## FKBP8 (FK506 binding protein 8, 38kDa), Equus caballus

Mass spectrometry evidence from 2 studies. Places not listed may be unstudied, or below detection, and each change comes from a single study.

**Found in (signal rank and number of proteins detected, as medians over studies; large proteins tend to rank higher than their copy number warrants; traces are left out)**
- left ventricle	rank 2300 of 4500 (1 study)
- right atrium	rank 2400 of 4800 (1 study)
- left atrium	rank 2400 of 4500 (1 study)
- right ventricle	rank 2400 of 4600 (1 study)
- myofibroblasts	rank 2200 of 3200 (1 study)